== Sus scrofa Torsin family 4 member A (TOR4A) [F1RVY0] ==

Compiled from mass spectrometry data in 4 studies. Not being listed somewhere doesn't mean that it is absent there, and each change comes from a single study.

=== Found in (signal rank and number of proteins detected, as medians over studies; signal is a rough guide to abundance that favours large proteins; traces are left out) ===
proximal colon	rank 1800 of 3500 (1 study)
cecum	rank 2500 of 3500 (1 study)
lung	rank 3000 of 4600 (1 study)
lung	rank 3600 of 6100 (1 study)
pancreatic ductal organoids	rank 5400 of 8300 (1 study)